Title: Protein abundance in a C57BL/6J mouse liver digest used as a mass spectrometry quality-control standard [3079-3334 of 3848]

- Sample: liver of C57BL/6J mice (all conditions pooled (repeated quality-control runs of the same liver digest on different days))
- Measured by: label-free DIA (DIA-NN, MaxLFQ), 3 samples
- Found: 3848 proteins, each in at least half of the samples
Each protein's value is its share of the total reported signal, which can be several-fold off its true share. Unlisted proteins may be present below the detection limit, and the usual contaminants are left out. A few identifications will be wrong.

- Lrrfip1 (Leucine-rich repeat flightless-interacting protein 1)  10 ppm
- Brcc3 (Lys-63-specific deubiquitinase BRCC36)  10 ppm
- Trappc12 (Trafficking protein particle complex subunit 12)  10 ppm
- Cpne2 (Copine-2)  10 ppm
- Prkaa1 (5'-AMP-activated protein kinase catalytic subunit alpha-1)  10 ppm
- Nup58 (Nucleoporin p58/p45)  10 ppm
- Cdkn2aip (CDKN2A-interacting protein)  10 ppm
- Eln (Elastin)  10 ppm
- Bpnt2 (Golgi-resident adenosine 3',5'-bisphosphate 3'-phosphatase)  10 ppm
- Commd6 (COMM domain-containing protein 6)  10 ppm
- Tagln (Transgelin)  10 ppm
- Rabggtb (Geranylgeranyl transferase type-2 subunit beta)  10 ppm
- Mrps10 (Small ribosomal subunit protein uS10m)  10 ppm
- Mlxipl (Carbohydrate-responsive element-binding protein)  10 ppm
- Svil (Supervillin)  10 ppm
- Lin7c (Protein lin-7 homolog C)  10 ppm
- Hk1 (Hexokinase-1)  10 ppm
- Coq8b (Atypical kinase COQ8B, mitochondrial)  10 ppm
- Ppfibp1 (Liprin-beta-1)  10 ppm, found in 2 of 3
- Habp4 (Intracellular hyaluronan-binding protein 4)  10 ppm
- St6gal1 (Beta-galactoside alpha-2,6-sialyltransferase 1)  10 ppm
- Dcun1d1 (DCN1-like protein 1)  10 ppm
- Sgpp1 (Sphingosine-1-phosphate phosphatase 1)  10 ppm
- Snx27 (Sorting nexin-27)  10 ppm
- Dguok (Deoxyguanosine kinase, mitochondrial)  10 ppm, found in 2 of 3
- Polr2h (DNA-directed RNA polymerases I, II, and III subunit RPABC3)  10 ppm
- Ppp6r1 (Serine/threonine-protein phosphatase 6 regulatory subunit 1)  10 ppm
- Pard3 (Partitioning defective 3 homolog)  10 ppm
- Jak1 (Tyrosine-protein kinase JAK1)  10 ppm
- Smarcd2 (SWI/SNF-related matrix-associated actin-dependent regulator of chromatin subfamily D member 2)  10 ppm
- Ubac2 (Ubiquitin-associated domain-containing protein 2)  10 ppm, found in 2 of 3
- Vps45 (Vacuolar protein sorting-associated protein 45)  10 ppm
- Ankrd17 (Ankyrin repeat domain-containing protein 17)  10 ppm
- Pofut1 (GDP-fucose protein O-fucosyltransferase 1)  10 ppm
- Enpp4 (Bis(5'-adenosyl)-triphosphatase enpp4)  9.9 ppm
- Scamp1 (Secretory carrier-associated membrane protein 1)  9.9 ppm
- Ppp2r5e (Serine/threonine-protein phosphatase 2A 56 kDa regulatory subunit epsilon isoform)  9.9 ppm
- Abca1 (Phospholipid-transporting ATPase ABCA1)  9.9 ppm
- Fars2 (Phenylalanine--tRNA ligase, mitochondrial)  9.9 ppm
- Hars2 (Histidine--tRNA ligase, mitochondrial)  9.9 ppm
- Tsr1 (Pre-rRNA-processing protein TSR1 homolog)  9.9 ppm
- Amy1 (Alpha-amylase 1)  9.9 ppm
- Bid (BH3-interacting domain death agonist)  9.8 ppm
- Csrp3 (Cysteine and glycine-rich protein 3)  9.8 ppm
- Adck5 (Uncharacterized aarF domain-containing protein kinase 5)  9.8 ppm
- Rheb (GTP-binding protein Rheb)  9.8 ppm
- Fcho2 (F-BAR domain only protein 2)  9.7 ppm, found in 2 of 3
- Dhx30 (ATP-dependent RNA helicase DHX30)  9.7 ppm, found in 2 of 3
- Mgat1 (Alpha-1,3-mannosyl-glycoprotein 2-beta-N-acetylglucosaminyltransferase)  9.7 ppm
- Pxn (Paxillin)  9.7 ppm
- Gsk3a (Glycogen synthase kinase-3 alpha)  9.7 ppm
- Naa35 (N-alpha-acetyltransferase 35, NatC auxiliary subunit)  9.7 ppm
- Exosc7 (Exosome complex exonuclease RRP42)  9.7 ppm
- Dhx36 (ATP-dependent DNA/RNA helicase DHX36)  9.7 ppm
- Pip4k2c (Phosphatidylinositol 5-phosphate 4-kinase type-2 gamma)  9.6 ppm
- Naa25 (N-alpha-acetyltransferase 25, NatB auxiliary subunit)  9.6 ppm
- Vac14 (Protein VAC14 homolog)  9.6 ppm
- Rabgap1 (Rab GTPase-activating protein 1)  9.6 ppm, found in 2 of 3
- Papss1 (Bifunctional 3'-phosphoadenosine 5'-phosphosulfate synthase 1)  9.6 ppm, found in 2 of 3
- Cnp (2',3'-cyclic-nucleotide 3'-phosphodiesterase)  9.6 ppm
- Vps16 (Vacuolar protein sorting-associated protein 16 homolog)  9.6 ppm
- Ppp4r2 (Serine/threonine-protein phosphatase 4 regulatory subunit 2)  9.6 ppm
- Mrpl1 (Large ribosomal subunit protein uL1m)  9.5 ppm
- Mgst3 (Glutathione S-transferase 3, mitochondrial)  9.5 ppm
- Dab2 (Disabled homolog 2)  9.5 ppm
- Dnajb2 (DnaJ homolog subfamily B member 2)  9.4 ppm
- Marcks (Myristoylated alanine-rich C-kinase substrate)  9.4 ppm
- Prune1 (Exopolyphosphatase PRUNE1)  9.4 ppm
- Abcb1a (ATP-dependent translocase ABCB1)  9.3 ppm
- Ptk2 (Focal adhesion kinase 1)  9.3 ppm
- Ppm1k (Protein phosphatase Mn(2+)-dependent 1K)  9.3 ppm, found in 2 of 3
- Mrpl48 (Large ribosomal subunit protein mL48)  9.3 ppm, found in 2 of 3
- Mtss1 (Protein MTSS 1)  9.2 ppm
- Letmd1 (LETM1 domain-containing protein 1)  9.2 ppm
- Bcas2 (Pre-mRNA-splicing factor SPF27)  9.2 ppm
- Xrcc6 (X-ray repair cross-complementing protein 6)  9.2 ppm
- Ciao3 (Cytosolic iron-sulfur assembly component 3)  9.2 ppm
- Carm1 (Histone-arginine methyltransferase CARM1)  9.2 ppm
- Sec62 (Translocation protein SEC62)  9.2 ppm
- Isoc2b (Isochorismatase domain-containing protein 2B)  9.1 ppm, found in 2 of 3
- Farp2 (FERM, ARHGEF and pleckstrin domain-containing protein 2)  9.1 ppm
- Fam3c (Protein FAM3C)  9.1 ppm
- Mpv17 (Mitochondrial inner membrane protein Mpv17)  9.1 ppm
- Rbm26 (RNA-binding protein 26)  9.1 ppm
- Pank4 (4'-phosphopantetheine phosphatase)  9.1 ppm
- Dysf (Dysferlin)  9.1 ppm
- Dctpp1 (dCTP pyrophosphatase 1)  9.1 ppm, found in 2 of 3
- Gadd45gip1 (Large ribosomal subunit protein mL64)  9.1 ppm, found in 2 of 3
- Heatr3 (HEAT repeat-containing protein 3)  9.1 ppm
- Cdc123 (Translation initiation factor eIF2 assembly protein)  9.1 ppm, found in 2 of 3
- Arfgap1 (ADP-ribosylation factor GTPase-activating protein 1)  9.1 ppm
- Ablim3 (Actin-binding LIM protein 3)  9 ppm
- Ptgr1 (Prostaglandin reductase 1)  9 ppm, found in 2 of 3
- Dpp9 (Dipeptidyl peptidase 9)  9 ppm
- Cpsf1 (Cleavage and polyadenylation specificity factor subunit 1)  9 ppm
- Psme4 (Proteasome activator complex subunit 4)  9 ppm
- S100a10 (Protein S100-A10)  9 ppm
- Pde2a (cGMP-dependent 3',5'-cyclic phosphodiesterase)  8.9 ppm
- Daam1 (Disheveled-associated activator of morphogenesis 1)  8.9 ppm
- Tysnd1 (Peroxisomal leader peptide-processing protease)  8.9 ppm
- Ppp1cc (Serine/threonine-protein phosphatase PP1-gamma catalytic subunit)  8.9 ppm, found in 2 of 3
- Rabep1 (Rab GTPase-binding effector protein 1)  8.9 ppm
- Fabp7 (Fatty acid-binding protein, brain)  8.9 ppm
- Rex1bd (Required for excision 1-B domain-containing protein)  8.9 ppm, found in 2 of 3
- Hk2 (Hexokinase-2)  8.8 ppm, found in 2 of 3
- Exoc5 (Exocyst complex component 5)  8.8 ppm
- Dennd10 (DENN domain-containing protein 10)  8.8 ppm
- Vps26c (Vacuolar protein sorting-associated protein 26C)  8.8 ppm, found in 2 of 3
- Trappc6b (Trafficking protein particle complex subunit 6B)  8.8 ppm
- Ppip5k2 (Inositol hexakisphosphate and diphosphoinositol-pentakisphosphate kinase 2)  8.7 ppm
- Fhip2a (FHF complex subunit HOOK interacting protein 2A)  8.7 ppm
- Gatad2a (Transcriptional repressor p66 alpha)  8.7 ppm
- Nubp2 (Cytosolic Fe-S cluster assembly factor NUBP2)  8.7 ppm
- Atg16l1 (Autophagy-related protein 16-1)  8.7 ppm
- Atxn10 (Ataxin-10)  8.7 ppm
- Nup214 (Nuclear pore complex protein Nup214)  8.7 ppm
- Ilkap (Integrin-linked kinase-associated serine/threonine phosphatase 2C)  8.6 ppm
- Wdr48 (WD repeat-containing protein 48)  8.6 ppm
- Epm2aip1 (EPM2A-interacting protein 1)  8.6 ppm
- Rras2 (Ras-related protein R-Ras2)  8.6 ppm
- Ascc3 (Activating signal cointegrator 1 complex subunit 3)  8.6 ppm
- Sgk3 (Serine/threonine-protein kinase Sgk3)  8.6 ppm
- Eif2ak2 (Interferon-induced, double-stranded RNA-activated protein kinase)  8.5 ppm
- Galc (Galactocerebrosidase)  8.5 ppm
- Mrpl27 (Large ribosomal subunit protein bL27m)  8.5 ppm
- Sh3gl1 (Endophilin-A2)  8.5 ppm, found in 2 of 3
- Fyco1 (FYVE and coiled-coil domain-containing protein 1)  8.5 ppm
- Itgb3 (Integrin beta-3)  8.5 ppm
- Wdr11 (WD repeat-containing protein 11)  8.4 ppm
- Shc1 (SHC-transforming protein 1)  8.4 ppm
- Sumf2 (Inactive C-alpha-formylglycine-generating enzyme 2)  8.4 ppm
- Vars2 (Valine--tRNA ligase, mitochondrial)  8.4 ppm
- Sh3glb1 (Endophilin-B1)  8.4 ppm, found in 2 of 3
- Msi2 (RNA-binding protein Musashi homolog 2)  8.3 ppm, found in 2 of 3
- Npc2 (NPC intracellular cholesterol transporter 2)  8.3 ppm
- Cpb2 (Carboxypeptidase B2)  8.3 ppm, found in 2 of 3
- Eml4 (Echinoderm microtubule-associated protein-like 4)  8.3 ppm
- Pgam5 (Serine/threonine-protein phosphatase PGAM5, mitochondrial)  8.3 ppm
- Rabl3 (Rab-like protein 3)  8.3 ppm
- Ppp1r11 (E3 ubiquitin-protein ligase PPP1R11)  8.2 ppm
- Pyroxd2 (Pyridine nucleotide-disulfide oxidoreductase domain-containing protein 2)  8.2 ppm
- Sbf1 (Myotubularin-related protein 5)  8.2 ppm
- Mrps11 (Small ribosomal subunit protein uS11m)  8.2 ppm
- Bag5 (BAG family molecular chaperone regulator 5)  8.2 ppm
- Ptprc (Receptor-type tyrosine-protein phosphatase C)  8.2 ppm
- Bud31 (Protein BUD31 homolog)  8.2 ppm
- Usp19 (Ubiquitin carboxyl-terminal hydrolase 19)  8.2 ppm, found in 2 of 3
- Sigirr (Single Ig IL-1-related receptor)  8.2 ppm
- Phykpl (5-phosphohydroxy-L-lysine phospho-lyase)  8.2 ppm
- Oxr1 (Oxidation resistance protein 1)  8.2 ppm
- Ogn (Mimecan)  8.1 ppm, found in 2 of 3
- Nanp (N-acylneuraminate-9-phosphatase)  8.1 ppm, found in 2 of 3
- Aamdc (Mth938 domain-containing protein)  8.1 ppm, found in 2 of 3
- Angptl3 (Angiopoietin-related protein 3)  8.1 ppm
- Bysl (Bystin)  8.1 ppm
- Golim4 (Golgi integral membrane protein 4)  8 ppm
- Elp1 (Elongator complex protein 1)  8 ppm
- Xpo5 (Exportin-5)  8 ppm
- Armt1 (Damage-control phosphatase ARMT1)  8 ppm
- Chchd6 (MICOS complex subunit Mic25)  8 ppm
- Phldb2 (Pleckstrin homology-like domain family B member 2)  8 ppm
- Dis3l2 (DIS3-like exonuclease 2)  8 ppm
- Ahsa2 (Activator of 90 kDa heat shock protein ATPase homolog 2)  8 ppm
- Tmem177 (Transmembrane protein 177)  8 ppm
- Golga5 (Golgin subfamily A member 5)  8 ppm
- Marcksl1 (MARCKS-related protein)  7.9 ppm
- Commd4 (COMM domain-containing protein 4)  7.9 ppm
- Engase (Cytosolic endo-beta-N-acetylglucosaminidase)  7.9 ppm
- Ate1 (Arginyl-tRNA--protein transferase 1)  7.9 ppm
- Golph3 (Golgi phosphoprotein 3)  7.8 ppm
- Ceacam2 (Cell adhesion molecule CEACAM2)  7.8 ppm
- Cisd3 (CDGSH iron-sulfur domain-containing protein 3, mitochondrial)  7.8 ppm, found in 2 of 3
- Oard1 (ADP-ribose glycohydrolase OARD1)  7.8 ppm
- Serpina10 (Protein Z-dependent protease inhibitor)  7.7 ppm
- Q9CRC3 (UPF0235 protein C15orf40 homolog)  7.7 ppm
- Elmo3 (Engulfment and cell motility protein 3)  7.7 ppm
- Hdac2 (Histone deacetylase 2)  7.7 ppm, found in 2 of 3
- Tram1 (Translocating chain-associated membrane protein 1)  7.7 ppm
- Daglb (Diacylglycerol lipase-beta)  7.7 ppm
- Nup35 (Nucleoporin NUP35)  7.7 ppm
- Oga (Protein O-GlcNAcase)  7.7 ppm, found in 2 of 3
- Adgrl2 (Adhesion G protein-coupled receptor L2)  7.7 ppm, found in 2 of 3
- Acap2 (Arf-GAP with coiled-coil, ANK repeat and PH domain-containing protein 2)  7.7 ppm, found in 2 of 3
- Tiprl (TIP41-like protein)  7.6 ppm
- Pla2g6 (85/88 kDa calcium-independent phospholipase A2)  7.6 ppm
- Phlda1 (Pleckstrin homology-like domain family A member 1)  7.6 ppm
- Cyp3a16 (Cytochrome P450 3A16)  7.6 ppm
- Yif1b (Protein YIF1B)  7.6 ppm
- Washc2 (WASH complex subunit 2)  7.6 ppm
- Lamtor3 (Ragulator complex protein LAMTOR3)  7.6 ppm, found in 2 of 3
- Cpn2 (Carboxypeptidase N subunit 2)  7.6 ppm, found in 2 of 3
- Dnajc25 (DnaJ homolog subfamily C member 25)  7.6 ppm
- Washc5 (WASH complex subunit 5)  7.6 ppm
- Usp16 (Ubiquitin carboxyl-terminal hydrolase 16)  7.5 ppm
- Spg7 (Mitochondrial inner membrane m-AAA protease component paraplegin)  7.5 ppm
- Rgl3 (Ral guanine nucleotide dissociation stimulator-like 3)  7.5 ppm
- Capg (Macrophage-capping protein)  7.5 ppm
- Dars2 (Aspartate--tRNA ligase, mitochondrial)  7.5 ppm
- Kras (GTPase KRas)  7.5 ppm, found in 2 of 3
- Camk1 (Calcium/calmodulin-dependent protein kinase type 1)  7.5 ppm
- Smap (Small acidic protein)  7.5 ppm
- Csnk1d (Casein kinase I isoform delta)  7.4 ppm
- Ighm (Immunoglobulin heavy constant mu)  7.4 ppm
- Trip10 (Cdc42-interacting protein 4)  7.4 ppm
- Crnkl1 (Crooked neck-like protein 1)  7.4 ppm
- Bloc1s5 (Biogenesis of lysosome-related organelles complex 1 subunit 5)  7.4 ppm
- Lnpep (Leucyl-cystinyl aminopeptidase)  7.4 ppm, found in 2 of 3
- Stk38 (Serine/threonine-protein kinase 38)  7.3 ppm
- Strn (Striatin)  7.3 ppm
- Ranbp10 (Ran-binding protein 10)  7.3 ppm
- Bloc1s3 (Biogenesis of lysosome-related organelles complex 1 subunit 3)  7.3 ppm
- Hexim1 (Protein HEXIM1)  7.3 ppm
- Pithd1 (PITH domain-containing protein 1)  7.2 ppm
- Nemf (Ribosome quality control complex subunit NEMF)  7.2 ppm, found in 2 of 3
- Acmsd (2-amino-3-carboxymuconate-6-semialdehyde decarboxylase)  7.2 ppm
- Tigar (Fructose-2,6-bisphosphatase TIGAR)  7.2 ppm, found in 2 of 3
- Adck1 (AarF domain-containing protein kinase 1)  7.2 ppm
- Sltm (SAFB-like transcription modulator)  7.2 ppm
- Pex11g (Peroxisomal membrane protein 11C)  7.2 ppm
- Mib1 (E3 ubiquitin-protein ligase MIB1)  7.2 ppm
- Bin1 (Myc box-dependent-interacting protein 1)  7.2 ppm
- Tm9sf1 (Transmembrane 9 superfamily member 1)  7.2 ppm, found in 2 of 3
- Slc39a7 (Zinc transporter SLC39A7)  7.2 ppm
- Gbp2 (Guanylate-binding protein 2)  7.2 ppm
- Tnc (Tenascin)  7.1 ppm
- Cstf3 (Cleavage stimulation factor subunit 3)  7.1 ppm
- Mprip (Myosin phosphatase Rho-interacting protein)  7.1 ppm
- Heatr5b (HEAT repeat-containing protein 5B)  7.1 ppm
- Alkbh3 (Alpha-ketoglutarate-dependent dioxygenase alkB homolog 3)  7.1 ppm
- Nmnat3 (Nicotinamide/nicotinic acid mononucleotide adenylyltransferase 3)  7.1 ppm
- Dnph1 (5-hydroxymethyl-dUMP N-hydrolase)  7.1 ppm
- Wdr12 (Ribosome biogenesis protein WDR12)  7.1 ppm
- Nmnat1 (Nicotinamide/nicotinic acid mononucleotide adenylyltransferase 1)  7.1 ppm
- Usp12 (Ubiquitin carboxyl-terminal hydrolase 12)  7.1 ppm
- Rab17 (Ras-related protein Rab-17)  7.1 ppm, found in 2 of 3
- Nmt2 (Glycylpeptide N-tetradecanoyltransferase 2)  7.1 ppm
- Ciao2b (Cytosolic iron-sulfur assembly component 2B)  7.1 ppm
- Ccdc167 (Coiled-coil domain-containing protein 167)  7 ppm, found in 2 of 3
- Ptdss1 (Phosphatidylserine synthase 1)  7 ppm
- Cox16 (Cytochrome c oxidase assembly protein COX16 homolog, mitochondrial)  7 ppm, found in 2 of 3
- Zc3h14 (Zinc finger CCCH domain-containing protein 14)  7 ppm
- Rpp30 (Ribonuclease P protein subunit p30)  7 ppm
- Sema4g (Semaphorin-4G)  7 ppm
- Itgav (Integrin alpha-V)  7 ppm
- Slc47a1 (Multidrug and toxin extrusion protein 1)  6.9 ppm
- Exosc2 (Exosome complex component RRP4)  6.9 ppm
- Ckap5 (Cytoskeleton-associated protein 5)  6.9 ppm
- Exoc4 (Exocyst complex component 4)  6.9 ppm
- Kif21a (Kinesin-like protein KIF21A)  6.9 ppm
- Ormdl1 (ORM1-like protein 1)  6.9 ppm
- Mtmr10 (Myotubularin-related protein 10)  6.9 ppm
- Mapkapk3 (MAP kinase-activated protein kinase 3)  6.9 ppm, found in 2 of 3
- Fcsk (L-fucose kinase)  6.9 ppm
- Plcg1 (1-phosphatidylinositol 4,5-bisphosphate phosphodiesterase gamma-1)  6.9 ppm
- Rock2 (Rho-associated protein kinase 2)  6.8 ppm
- Otud6b (Deubiquitinase OTUD6B)  6.8 ppm